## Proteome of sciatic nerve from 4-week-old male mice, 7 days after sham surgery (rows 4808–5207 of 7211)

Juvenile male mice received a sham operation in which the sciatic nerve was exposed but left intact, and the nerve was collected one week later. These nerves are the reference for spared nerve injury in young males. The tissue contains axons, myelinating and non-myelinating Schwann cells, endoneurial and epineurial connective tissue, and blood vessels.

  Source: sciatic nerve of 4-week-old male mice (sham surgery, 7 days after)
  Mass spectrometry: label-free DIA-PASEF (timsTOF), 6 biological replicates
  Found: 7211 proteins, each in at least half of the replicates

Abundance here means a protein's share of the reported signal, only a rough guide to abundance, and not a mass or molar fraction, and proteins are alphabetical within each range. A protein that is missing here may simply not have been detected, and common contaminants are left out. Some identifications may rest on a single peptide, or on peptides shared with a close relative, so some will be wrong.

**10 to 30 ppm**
symbol,protein name
Aaas,Aladin
Abca7,ATP-binding cassette sub-family A member 7
Abca8a,ABC-type organic anion transporter ABCA8A
Acbd6,Acyl-CoA-binding domain-containing protein 6
Acot8,Acyl-coenzyme A thioesterase 8
Adgre1,Adhesion G protein-coupled receptor E1
Adnp,Activity-dependent neuroprotector homeobox protein
Afg1l,AFG1-like ATPase
Akap8,A-kinase anchor protein 8
Alg11,"GDP-Man:Man(3)GlcNAc(2)-PP-Dol alpha-1,2-mannosyltransferase"
Ankle2,Ankyrin repeat and LEM domain-containing protein 2
Apaf1,Apoptotic protease-activating factor 1
Apbb1,Amyloid beta precursor protein binding family B member 1
Apbb1ip,Amyloid beta A4 precursor protein-binding family B member 1-interacting protein
Apobec2,C->U-editing enzyme APOBEC-2
Arf2,ADP-ribosylation factor 2
Arhgap12,Rho GTPase-activating protein 12
Arhgap30/Arhgap31,Rho GTPase-activating protein 30
Arhgap5,Rho GTPase-activating protein 5
Arhgap6,Rho GTPase-activating protein 6
Arhgef25,Rho guanine nucleotide exchange factor 25
Arid1a/Arid1b,AT-rich interactive domain-containing protein 1A
Arl10,ADP-ribosylation factor-like protein 10
Arl15,ADP-ribosylation factor-like protein 15
Arl6,ADP-ribosylation factor-like protein 6
Arl6ip6,ADP-ribosylation factor-like protein 6-interacting protein 6
Arrdc1,Arrestin domain-containing protein 1
Ascc2,Activating signal cointegrator 1 complex subunit 2
Atp6ap1,V-type proton ATPase subunit S1
Atp6v1g2,V-type proton ATPase subunit G 2
Atp9b,Probable phospholipid-transporting ATPase IIB
Atxn3,Ataxin-3
Axl,Tyrosine-protein kinase receptor UFO
Bag2,BAG family molecular chaperone regulator 2
Bcas2,Pre-mRNA-splicing factor SPF27
Bccip,BRCA2 and CDKN1A-interacting protein
Bckdk,Branched-chain alpha-ketoacid dehydrogenase kinase
Becn1,Beclin-1
Bloc1s4,Biogenesis of lysosome-related organelles complex 1 subunit 4
Bmpr2,Bone morphogenetic protein receptor type-2
Bok,Bcl-2-related ovarian killer protein
Brcc3,Lys-63-specific deubiquitinase BRCC36
Btd,Biotinidase
Btk,Tyrosine-protein kinase BTK
C2cd2l,Phospholipid transfer protein C2CD2L
C2cd5,C2 domain-containing protein 5
Caskin1,Caskin-1
Casp1,Caspase-1
Cd2bp2,CD2 antigen cytoplasmic tail-binding protein 2
Cd302,CD302 antigen
Cdk11b,Cyclin-dependent kinase 11B
Cdk16/Cdk17,Cyclin-dependent kinase 16
Cdk9,Cyclin-dependent kinase 9
Cep170b,Centrosomal protein of 170 kDa protein B
Cers6,Ceramide synthase 6
Clcn5,H(+)/Cl(-) exchange transporter 5
Clcn6,H(+)/Cl(-) exchange transporter 6
Cldn5,Claudin-5
Clec2d,C-type lectin domain family 2 member D
Clpx,"ATP-dependent clpX-like chaperone, mitochondrial"
Cnnm3,Metal transporter CNNM3
Cnot3,CCR4-NOT transcription complex subunit 3
Cnot9,CCR4-NOT transcription complex subunit 9
Cnst,Consortin
Cog1,Conserved oligomeric Golgi complex subunit 1
Cog3,Conserved oligomeric Golgi complex subunit 3
Col8a1,Collagen alpha-1(VIII) chain
Commd6,COMM domain-containing protein 6
Cops7b,COP9 signalosome complex subunit 7b
Cpxm1,Probable carboxypeptidase X1
Crabp1,Cellular retinoic acid-binding protein 1
Cradd,Death domain-containing protein CRADD
Crebbp/Ep300,Histone lysine acetyltransferase CREBBP
Crybg3,Beta/gamma crystallin domain-containing protein 3
Crym,Ketimine reductase mu-crystallin
Ctdnep1,CTD nuclear envelope phosphatase 1
Ctnna2,Catenin alpha-2
Ctr9,RNA polymerase-associated protein CTR9 homolog
Ctsf,Cathepsin F
Cyb5d2,Neuferricin
Cyp2d26,Cytochrome P450 2D26
Cyp4b1,Cytochrome P450 4B1
Cyth3,Cytohesin-3
Daam2,Disheveled-associated activator of morphogenesis 2
Dap3,Small ribosomal subunit protein mS29
Dcun1d2,DCN1-like protein 2
Dcxr,L-xylulose reductase
Dennd1a,DENN domain-containing protein 1A
Dennd6a,Protein DENND6A
Dgat1,Diacylglycerol O-acyltransferase 1
Dgkh,Diacylglycerol kinase eta
Dna2/Upf1,DNA replication ATP-dependent helicase/nuclease DNA2
Dnmt1,DNA (cytosine-5)-methyltransferase 1
Dop1b,Protein DOP1B
Dpp10/Dpp6,Inactive dipeptidyl peptidase 10
Dpp6,A-type potassium channel modulatory protein DPP6
Dtx3,Probable E3 ubiquitin-protein ligase DTX3
Dusp14,Dual specificity protein phosphatase 14
Ebf1/Ebf2/Ebf3/…,Transcription factor COE1
Eef1akmt1,EEF1A lysine methyltransferase 1
Eef2k,Eukaryotic elongation factor 2 kinase
Ei24,Etoposide-induced protein 2.4
Eif4enif1,Eukaryotic translation initiation factor 4E transporter
Elac2,Zinc phosphodiesterase ELAC protein 2
Eloa,Elongin-A
Elp5,Elongator complex protein 5
Epg5,Ectopic P granules protein 5 homolog
Ephb4,Ephrin type-B receptor 4
Erbb3,Receptor tyrosine-protein kinase erbB-3
Ergic2,Endoplasmic reticulum-Golgi intermediate compartment protein 2
Eva1b,Protein eva-1 homolog B
Exosc1,Exosome complex component CSL4
Exosc10,Exosome complex component 10
Exosc7,Exosome complex exonuclease RRP42
F3,Tissue factor
Fahd1,"Oxaloacetate tautomerase FAHD1, mitochondrial"
Fam171a2,Protein FAM171A2
Fam76b,Protein FAM76B
Fam83f,Protein FAM83F
Fbxo4,F-box only protein 4
Fez2,Fasciculation and elongation protein zeta-2
Fggy,FGGY carbohydrate kinase domain-containing protein
Flad1,FAD synthase
Flrt2,Leucine-rich repeat transmembrane protein FLRT2
Frmd4a,FERM domain-containing protein 4A
Fry,Protein furry homolog
Fut11,GDP-fucose protein O-fucosyltransferase 4
Fxyd6,FXYD domain-containing ion transport regulator 6
Fxyd7,FXYD domain-containing ion transport regulator 7
Fyttd1,UAP56-interacting factor
Fzd2/Fzd7,Frizzled-2
Gab2,GRB2-associated-binding protein 2
Gas6,Growth arrest-specific protein 6
Gatad2a,Transcriptional repressor p66 alpha
Gbp5,Guanylate-binding protein 5
Get1,Guided entry of tail-anchored proteins factor 1
Gfra2,GDNF family receptor alpha-2
Gigyf2,GRB10-interacting GYF protein 2
Gnb5,Guanine nucleotide-binding protein subunit beta-5
Gpkow,G-patch domain and KOW motifs-containing protein
Grk6,G protein-coupled receptor kinase 6
Grsf1,G-rich sequence factor 1
Gtf2f1,General transcription factor IIF subunit 1
Gtf2f2,General transcription factor IIF subunit 2
Gtf3c5,General transcription factor 3C polypeptide 5
Hcn1/Hcn2/Hcn4,Potassium/sodium hyperpolarization-activated cyclic nucleotide-gated channel 1
Hdac3,Histone deacetylase 3
Hddc2,5'-deoxynucleotidase HDDC2
Hdhd5,Haloacid dehalogenase-like hydrolase domain-containing 5
Heatr5a,HEAT repeat-containing protein 5A
Hfe,Hereditary hemochromatosis protein homolog
Hgsnat,Heparan-alpha-glucosaminide N-acetyltransferase
Hhatl,Protein-cysteine N-palmitoyltransferase HHAT-like protein
Hmga2,High mobility group protein HMGI-C
Hpf1,Histone PARylation factor 1
Hypk,Huntingtin-interacting protein K
Ifit2,Interferon-induced protein with tetratricopeptide repeats 2
Ift122,Intraflagellar transport protein 122 homolog
Igfbp4,Insulin-like growth factor-binding protein 4
Igsf3,Immunoglobulin superfamily member 3
Ilkap,Integrin-linked kinase-associated serine/threonine phosphatase 2C
Ints3,Integrator complex subunit 3
Ipo11,Importin-11
Irak3,Interleukin-1 receptor-associated kinase 3
Isca1,"Iron-sulfur cluster assembly 1 homolog, mitochondrial"
Jcad,Junctional cadherin 5-associated protein
Jmy,Junction-mediating and -regulatory protein
Kank3,KN motif and ankyrin repeat domain-containing protein 3
Katnb1,Katanin p80 WD40 repeat-containing subunit B1
Kazn,Kazrin
Kcmf1,E3 ubiquitin-protein ligase KCMF1
Kcp,Kielin/chordin-like protein
Kdelr1/Kdelr2,ER lumen protein-retaining receptor 1
Klhl41,Kelch-like protein 41
Lancl3,LanC-like protein 3
Ldlr,Low-density lipoprotein receptor
Lgi1,Leucine-rich glioma-inactivated protein 1
Lonp2,"Lon protease homolog 2, peroxisomal"
Loxl3,Lysyl oxidase homolog 3
Lpgat1,Acyl-CoA:lysophosphatidylglycerol acyltransferase 1
Lyar,Cell growth-regulating nucleolar protein
Lysmd2,LysM and putative peptidoglycan-binding domain-containing protein 2
Mad1l1,Mitotic spindle assembly checkpoint protein MAD1
Mad2l1bp,MAD2L1-binding protein
Maip1,"m-AAA protease-interacting protein 1, mitochondrial"
Mapk8,Mitogen-activated protein kinase 8
Mcat,"Malonyl-CoA-acyl carrier protein transacylase, mitochondrial"
Mcl1,Induced myeloid leukemia cell differentiation protein Mcl-1 homolog
Mcrip1,Mapk-regulated corepressor-interacting protein 1
Mcub,"Calcium uniporter regulatory subunit MCUb, mitochondrial"
Mdk,Midkine
Meak7,MTOR-associated protein MEAK7
Med24,Mediator of RNA polymerase II transcription subunit 24
Mettl13,eEF1A lysine and N-terminal methyltransferase
Mff,Mitochondrial fission factor
Mgat1,"Alpha-1,3-mannosyl-glycoprotein 2-beta-N-acetylglucosaminyltransferase"
Mif4gd,MIF4G domain-containing protein
Mill2,MHC class I-like protein MILL2
Mink1,Misshapen-like kinase 1
Mios,GATOR2 complex protein MIOS
Mkrn2,E3 ubiquitin-protein ligase makorin-2
Mlkl,Mixed lineage kinase domain-like protein
Mlst8,Target of rapamycin complex subunit LST8
Mmrn2,Multimerin-2
Mocs2,
Mpeg1,Macrophage-expressed gene 1 protein
Mrps11,Small ribosomal subunit protein uS11m
Mrps15,Small ribosomal subunit protein uS15m
Mrps16,Small ribosomal subunit protein bS16m
Mrps2,Small ribosomal subunit protein uS2m
Mrps31,Small ribosomal subunit protein mS31
Mrps33,Small ribosomal subunit protein mS33
Mrtfb,Myocardin-related transcription factor B
Msh6,DNA mismatch repair protein Msh6
Msto1,Protein misato homolog 1
mt-Nd2,NADH-ubiquinone oxidoreductase chain 2
mt-Nd3,NADH-ubiquinone oxidoreductase chain 3
Mtres1,Mitochondrial transcription rescue factor 1
Mtss1,Protein MTSS 1
Mug2,Murinoglobulin-2
Mybph,Myosin-binding protein H
Myot,Myotilin
Ndufaf5,"Arginine-hydroxylase NDUFAF5, mitochondrial"
Ndufv3,"NADH dehydrogenase [ubiquinone] flavoprotein 3, mitochondrial"
Nelfe,Negative elongation factor E
Nhlrc3,NHL repeat-containing protein 3
Nipbl,Nipped-B-like protein
Nkiras2,NF-kappa-B inhibitor-interacting Ras-like protein 2
Nol7,U3 small nucleolar RNA-associated protein NOL7
Nop10,H/ACA ribonucleoprotein complex subunit 3
Nosip,Nitric oxide synthase-interacting protein
Nptx1,Neuronal pentraxin-1
Nradd,Death domain-containing membrane protein NRADD
Nudt16l1,Tudor-interacting repair regulator protein
Nup43,Nucleoporin Nup43
Nup50,Nuclear pore complex protein Nup50
Nup62,Nuclear pore glycoprotein p62
Nvl,Nuclear valosin-containing protein-like
Ogfod3,2-oxoglutarate and iron-dependent oxygenase domain-containing protein 3
Olfml2b,Olfactomedin-like protein 2B
Os9,Protein OS-9
Osbpl6,Oxysterol-binding protein-related protein 6
Osmr,Oncostatin-M-specific receptor subunit beta
Otud4,OTU domain-containing protein 4
P2ry12,P2Y purinoceptor 12
P3h4,Endoplasmic reticulum protein SC65
Paf1,RNA polymerase II-associated factor 1 homolog
Pafah2,"Platelet-activating factor acetylhydrolase 2, cytoplasmic"
Pak3,Serine/threonine-protein kinase PAK 3
Pak4,Serine/threonine-protein kinase PAK 4
Pank2/Pank3,"Pantothenate kinase 2, mitochondrial"
Pank4,4'-phosphopantetheine phosphatase
Parl,"Presenilin-associated rhomboid-like protein, mitochondrial"
Pbxip1,Pre-B-cell leukemia transcription factor-interacting protein 1
Pcyt1b,Choline-phosphate cytidylyltransferase B
Pecr,Peroxisomal trans-2-enoyl-CoA reductase
Phf2,Lysine-specific demethylase PHF2
Pias1/Pias2,E3 SUMO-protein ligase PIAS1
Pik3c2a,Phosphatidylinositol 4-phosphate 3-kinase C2 domain-containing subunit alpha
Pik3cd,"Phosphatidylinositol 4,5-bisphosphate 3-kinase catalytic subunit delta isoform"
Plcxd3,PI-PLC X domain-containing protein 3
Plekhd1,Pleckstrin homology domain-containing family D member 1
Plekhg2,Pleckstrin homology domain-containing family G member 2
Plekhg5,Pleckstrin homology domain-containing family G member 5
Pmvk,Phosphomevalonate kinase
Pnkd,Probable thioesterase PNKD
Pold1,DNA polymerase delta catalytic subunit
Polr1c,DNA-directed RNA polymerases I and III subunit RPAC1
Ppil3,Peptidyl-prolyl cis-trans isomerase-like 3
Ppp4r1,Serine/threonine-protein phosphatase 4 regulatory subunit 1
Ppp4r3a,Serine/threonine-protein phosphatase 4 regulatory subunit 3A
Prkab1,5'-AMP-activated protein kinase subunit beta-1
Prkacb,cAMP-dependent protein kinase catalytic subunit beta
Prkce,Protein kinase C epsilon type
Prmt3,Protein arginine N-methyltransferase 3
Proc,Vitamin K-dependent protein C
Ptprd/Ptprf/Ptprs,Receptor-type tyrosine-protein phosphatase delta
Pum3,Pumilio homolog 3
Pus1,Pseudouridylate synthase 1 homolog
Pxmp4,Peroxisomal membrane protein 4
Qpct,Glutaminyl-peptide cyclotransferase
Rab39b,Ras-related protein Rab-39B
Rab43,Ras-related protein Rab-43
Rabepk,Rab9 effector protein with kelch motifs
Rad50,DNA repair protein RAD50
Rap1gap2,Rap1 GTPase-activating protein 2
Rassf4,Ras association domain-containing protein 4
Rbm10,
Rcan1,Calcipressin-1
Reln,Reelin
Retnla,Resistin-like alpha
Rfc2,Replication factor C subunit 2
Rftn2,Raftlin-2
Rhoj,Rho-related GTP-binding protein RhoJ
Rhot2,Mitochondrial Rho GTPase 2
Ripk2,Receptor-interacting serine/threonine-protein kinase 2
Rmnd5a,E3 ubiquitin-protein ligase RMND5A
Rnf2,E3 ubiquitin-protein ligase RING2
Rnf40,E3 ubiquitin-protein ligase BRE1B
Rph3a,Rabphilin-3A
Rprd1a/Rprd1b,Regulation of nuclear pre-mRNA domain-containing protein 1A
Rps19bp1,Active regulator of SIRT1
Rps6ka2,Ribosomal protein S6 kinase alpha-2
Rps6kb1,Ribosomal protein S6 kinase beta-1
Rtn4rl2,Reticulon-4 receptor-like 2
Rwdd4,RWD domain-containing protein 4
Sars2,"Serine--tRNA ligase, mitochondrial"
Scin,Scinderin
Sco1,"Protein SCO1 homolog, mitochondrial"
Sdc4,Syndecan-4
Selenow,Selenoprotein W
Serinc3,Serine incorporator 3
Serpinb1b,Leukocyte elastase inhibitor B
Sfxn2,Sideroflexin-2
Sh2b1,SH2B adapter protein 1
Sh3bgrl2,SH3 domain-binding glutamic acid-rich-like protein 2
Sh3bp1,SH3 domain-binding protein 1
Shpk,Sedoheptulokinase
Sidt2,SID1 transmembrane family member 2
Sipa1l1,Signal-induced proliferation-associated 1-like protein 1
Slc25a19,Mitochondrial thiamine pyrophosphate carrier
Slc33a1,Acetyl-coenzyme A transporter 1
Slc6a6,Sodium- and chloride-dependent taurine transporter
Slc7a6,Y+L amino acid transporter 2
Smg8,Nonsense-mediated mRNA decay factor SMG8
Snx30,Sorting nexin-30
Snx8,Sorting nexin-8
Sowahc,Ankyrin repeat domain-containing protein SOWAHC
Spin1,Spindlin-1
Spon1,Spondin-1
Spp1,Osteopontin
Sqle,Squalene monooxygenase
Srp9,Signal recognition particle 9 kDa protein
Srpx2,Sushi repeat-containing protein SRPX2
Stard3,StAR-related lipid transfer protein 3
Stim2,Stromal interaction molecule 2
Stx1a,Syntaxin-1A
Supt6h,Transcription elongation factor SPT6
Tacc2,Transforming acidic coiled-coil-containing protein 2
Tapt1,Transmembrane anterior posterior transformation protein 1
Tbxa2r,Thromboxane A2 receptor
Tbxas1,Thromboxane-A synthase
Tdrd3,Tudor domain-containing protein 3
Tesk2,Dual specificity testis-specific protein kinase 2
Thnsl1,Threonine synthase-like 1
Thoc5,THO complex subunit 5 homolog
Thrsp,Thyroid hormone-inducible hepatic protein
Timm10,Mitochondrial import inner membrane translocase subunit Tim10
Timm17b,Mitochondrial import inner membrane translocase subunit Tim17-B
Timm9,Mitochondrial import inner membrane translocase subunit Tim9
Timp3,Metalloproteinase inhibitor 3
Tmbim6,Bax inhibitor 1
Tmem120a,Transmembrane protein 120A
Tmem175,Endosomal/lysosomal proton channel TMEM175
Tmem35a,Novel acetylcholine receptor chaperone
Tmem38b,Trimeric intracellular cation channel type B
Tmem97,Sigma intracellular receptor 2
Tmf1,TATA element modulatory factor
Tmprss5,Transmembrane protease serine 5
Tnfaip8l2,Tumor necrosis factor alpha-induced protein 8-like protein 2
Tomm40l,Mitochondrial import receptor subunit TOM40B
Tor4a,Torsin-4A
Traf2,TNF receptor-associated factor 2
Trappc10,Trafficking protein particle complex subunit 10
Trappc13,Trafficking protein particle complex subunit 13
Trappc2,Trafficking protein particle complex subunit 2
Trim72,Tripartite motif-containing protein 72
Triqk,Triple QxxK/R motif-containing protein
Trir,Telomerase RNA component interacting RNase
Trmt10c,tRNA methyltransferase 10 homolog C
Ttc23l,Tetratricopeptide repeat protein 23-like
Tubal3,Tubulin alpha chain-like 3
Tubgcp3,Gamma-tubulin complex component 3
Tulp3,Tubby-related protein 3
Tyw5,tRNA wybutosine-synthesizing protein 5
Ube2g1,Ubiquitin-conjugating enzyme E2 G1
Ube3b,Ubiquitin-protein ligase E3B
Ubxn7,UBX domain-containing protein 7
Unc119/Unc119b,Protein unc-119 homolog A
Usp13,Ubiquitin carboxyl-terminal hydrolase 13
Utp18,U3 small nucleolar RNA-associated protein 18 homolog
Vkorc1l1,Vitamin K epoxide reductase complex subunit 1-like protein 1
Vnn1,Pantetheinase
Vps8,Vacuolar protein sorting-associated protein 8 homolog
Vrk2,Serine/threonine-protein kinase VRK2
Wdr18,WD repeat-containing protein 18
Wdr45b,WD repeat domain phosphoinositide-interacting protein 3
Wdr54,WD repeat-containing protein 54
Wdr81,WD repeat-containing protein 81
Wwc2,Protein WWC2
Xab2,Pre-mRNA-splicing factor SYF1
Xaf1,XIAP-associated factor 1
Xrcc1,DNA repair protein XRCC1
Xrcc6,X-ray repair cross-complementing protein 6
Yy1,Transcriptional repressor protein YY1
Zcchc24,Zinc finger CCHC domain-containing protein 24
Zfyve1,Zinc finger FYVE domain-containing protein 1
Zfyve21,Zinc finger FYVE domain-containing protein 21
Zfyve27,Protrudin
Zyg11b,Protein zyg-11 homolog B